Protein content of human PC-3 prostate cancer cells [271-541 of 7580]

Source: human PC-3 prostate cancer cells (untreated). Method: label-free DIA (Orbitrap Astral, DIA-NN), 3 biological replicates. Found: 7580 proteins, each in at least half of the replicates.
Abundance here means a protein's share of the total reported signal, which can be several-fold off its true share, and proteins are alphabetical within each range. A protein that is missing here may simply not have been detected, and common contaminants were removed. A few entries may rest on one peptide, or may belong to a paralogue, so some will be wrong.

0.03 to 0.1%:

| gene name | accession |
| --- | --- |
| AARS1 | P49588 |
| ACO2 | Q99798 |
| ACP1 | P24666 |
| ACTN1 | P12814 |
| ACTR2 | P61160 |
| ACTR3 | P61158 |
| AGR2 | O95994 |
| AHCY | P23526 |
| AK1 | P00568 |
| AK2 | P54819 |
| ALDH1A2/ALDH2 | O94788 |
| ALDH1B1 | P30837 |
| APRT | P07741 |
| ARCN1 | P48444 |
| ASNS | P08243 |
| ATIC | P31939 |
| ATP1B3 | P54709 |
| ATP2A2 | P16615 |
| ATP5IF1 | Q9UII2 |
| ATP5ME | P56385 |
| ATP5MF | P56134 |
| ATP5MG | O75964 |
| ATP5PD | O75947 |
| BANF1 | O75531 |
| BCLAF1 | Q9NYF8 |
| Biognosys | Biognosys |
| BZW1 | Q7L1Q6 |
| CALU | O43852 |
| CAP2/CAP1 | P40123 |
| CAPN2 | P17655 |
| CAPNS1/CAPNS2 | P04632 |
| CAPZA2/CAPZA1 | P47755 |
| CAPZB | P47756 |
| CAT | P04040 |
| CCT6A | P40227 |
| CCT7 | Q99832 |
| CDC42 | P60953 |
| CDK1 | P06493 |
| CERS2 | Q96G23 |
| CKAP4 | Q07065 |
| CLIC4 | Q9Y696 |
| CLTCL1/CLTC | P53675 |
| CMBL | Q96DG6 |
| COX7C | P15954 |
| CRABP2 | P29373 |
| CTSD | P07339 |
| CTTN | Q14247 |
| CYB5R3 | P00387 |
| DDX21 | Q9NR30 |
| DDX39B | Q13838 |
| DDX3X/DDX3Y | O00571 |
| DECR1 | Q16698 |
| DENR | O43583 |
| DIABLO | Q9NR28 |
| DLD | P09622 |
| DLST | P36957 |
| DNAJA2 | O60884 |
| DNAJB1 | P25685 |
| DPYSL2 | Q16555 |
| DYNC1H1 | Q14204 |
| DYNLL1 | P63167 |
| EEF1A2 | Q05639 |
| EEFSEC | P57772 |
| EHBP1L1 | Q8N3D4 |
| EIF3G | O75821 |
| EIF3K | Q9UBQ5 |
| EIF4B | P23588 |
| EIF4G1 | Q04637 |
| ELAVL1 | Q15717 |
| ELOB | Q15370 |
| ELOC | Q15369 |
| EPRS1 | P07814 |
| ETFB | P38117 |
| EWSR1 | Q01844 |
| FABP4 | P15090 |
| FAM98A | Q8NCA5 |
| FKBP2 | P26885 |
| FKBP4 | Q02790 |
| FSCN1 | Q16658 |
| FUBP3 | Q96I24 |
| FXR1 | P51114 |
| G3BP1/G3BP2 | Q13283 |
| GAA | P10253 |
| GARS1 | P41250 |
| GDI2 | P50395 |
| GET3 | O43681 |
| GLOD4 | Q9HC38 |
| GMPS | P49915 |
| GOT2 | P00505 |
| GRPEL1 | Q9HAV7 |
| GSPT1/GSPT2 | P15170 |
| GSTO1 | P78417 |
| GSTP1 | P09211 |
| HADHA | P40939 |
| HK1 | P19367 |
| HM13 | Q8TCT9 |
| HMGB2 | P26583 |
| HMGB3 | O15347 |
| HNRNPF | P52597 |
| HPRT1 | P00492 |
| HSD17B10 | Q99714 |
| IDH1 | O75874 |
| ILF2 | Q12905 |
| IMPDH2 | P12268 |
| IPO4 | Q8TEX9 |
| IPO7 | O95373 |
| ITGB1 | P05556 |
| KATNAL2 | Q8IYT4 |
| KHSRP | Q92945 |
| KPNA3 | O00505 |
| LAP3 | P28838 |
| LARS1 | Q9P2J5 |
| LMAN2 | Q12907 |
| LONP1 | P36776 |
| LRP1 | Q07954 |
| MAP4 | P27816 |
| MAPRE1 | Q15691 |
| MARCKSL1 | P49006 |
| MARS1 | P56192 |
| MAT2A | P31153 |
| MATR3 | P43243 |
| MTHFD1 | P11586 |
| MYDGF | Q969H8 |
| MYH9 | P35579 |
| MYL12B/MYL12A/MYL9 | O14950 |
| MYL6 | P60660 |
| NAMPT | P43490 |
| NANS | Q9NR45 |
| NASP | P49321 |
| NAXE | Q8NCW5 |
| NDUFA8 | P51970 |
| NDUFB10 | O96000 |
| NDUFB11 | Q9NX14 |
| NEDD4L | Q96PU5 |
| NRDC | O43847 |
| NSFL1C | Q9UNZ2 |
| NUDC | Q9Y266 |
| NUP93 | Q8N1F7 |
| NUTF2 | P61970 |
| OAT | P04181 |
| OLA1 | Q9NTK5 |
| PARP1 | P09874 |
| PBK | Q96KB5 |
| PDAP1 | Q13442 |
| PDIA6 | Q15084 |
| PELO | Q9BRX2 |
| PFDN2 | Q9UHV9 |
| PFDN5 | Q99471 |
| PFDN6 | O15212 |
| PFN2 | P35080 |
| PGM1 | P36871 |
| PGRMC1 | O00264 |
| PHB1 | P35232 |
| PHB2 | Q99623 |
| PLS3 | P13797 |
| PNP | P00491 |
| POLR2B | P30876 |
| PPA2 | Q9H2U2 |
| PPP2R1A | P30153 |
| PRDX4 | Q13162 |
| PRKDC | P78527 |
| PRMT5 | O14744 |
| PRPF19 | Q9UMS4 |
| PRPF38B | Q5VTL8 |
| PSAT1 | Q9Y617 |
| PSMA3 | P25788 |
| PSMA4 | P25789 |
| PSMA5 | P28066 |
| PSMA6 | P60900 |
| PSMB1 | P20618 |
| PSMB4 | P28070 |
| PSMB6 | P28072 |
| PSMC1 | P62191 |
| PSMC4 | P43686 |
| PSMC5 | P62195 |
| PSME2 | Q9UL46 |
| PTGES3 | Q15185 |
| PXDN | Q92626 |
| PYGB/PYGM | P11216 |
| RAB11A/RAB11B | P62491 |
| RAB7A | P51149 |
| RAD23A/RAD23B | P54725 |
| RANBP1 | P43487 |
| RBBP7 | Q16576 |
| RBM3 | P98179 |
| RCN1 | Q15293 |
| RPL13A/RPL13AP3 | P40429 |
| RPL14 | P50914 |
| RPL21 | P46778 |
| RPL23A | P62750 |
| RPL24 | P83731 |
| RPL27 | P61353 |
| RPL28 | P46779 |
| RPL3 | P39023 |
| RPL32 | P62910 |
| RPL36A/RPL36AL | P83881 |
| RPL7 | P18124 |
| RPL9 | P32969 |
| RPN2 | P04844 |
| RPS14 | P62263 |
| RPS21 | P63220 |
| RPS23 | P62266 |
| RPS29 | P62273 |
| RPS6 | P62753 |
| RPS7 | P62081 |
| RPS8 | P62241 |
| RTCB | Q9Y3I0 |
| S100A13 | Q99584 |
| S100A4 | P26447 |
| SAR1A | Q9NR31 |
| SAR1B | Q9Y6B6 |
| SCP2 | P22307 |
| SERPINB5 | P36952 |
| SF3B2 | Q13435 |
| SF3B6 | Q9Y3B4 |
| SHMT2 | P34897 |
| SKP1 | P63208 |
| SLC7A5 | Q01650 |
| SLIRP | Q9GZT3 |
| SMAP | O00193 |
| SND1 | Q7KZF4 |
| SNRPA | P09012 |
| SNRPB/SNRPN | P14678 |
| SNRPD2 | P62316 |
| SNRPD3 | P62318 |
| SNRPE | P62304 |
| SORD | Q00796 |
| SPR | P35270 |
| SPTAN1 | Q13813 |
| SRP14 | P37108 |
| SRP9 | P49458 |
| SRRM2 | Q9UQ35 |
| SRSF7 | Q16629 |
| SSB | P05455 |
| SSR1 | P43307 |
| SSRP1 | Q08945 |
| STMN1 | P16949 |
| SUCLG1 | P53597 |
| SUMO1P1/SUMO1 | G2XKQ0 |
| SUMO3/SUMO2/SUMO4 | P55854 |
| TALDO1 | P37837 |
| TBCA | O75347 |
| TIMM44 | O43615 |
| TIMM9 | Q9Y5J7 |
| TMED10 | P49755 |
| TMX1 | Q9H3N1 |
| TOMM70 | O94826 |
| TOP1 | P11387 |
| TPM3 | P06753 |
| TXNDC5 | Q8NBS9 |
| TXNRD1 | Q16881 |
| U2AF2 | P26368 |
| UBA2 | Q9UBT2 |
| UBE2I | P63279 |
| UBE2M | P61081 |
| UBE2V2 | Q15819 |
| UBL5 | Q9BZL1 |
| UQCRB | P14927 |
| UQCRC2 | P22695 |
| UQCRFS1/UQCRFS1P1 | P47985 |
| UQCRH/UQCRHL | P07919 |
| UQCRQ | O14949 |
| VAPA | Q9P0L0 |
| VCP | P55072 |
| VDAC1 | P21796 |
| VMA21 | Q3ZAQ7 |
| WARS1 | P23381 |
| WDR1 | O75083 |
| WDR77 | Q9BQA1 |
| XRCC6 | P12956 |
| YBX3 | P16989 |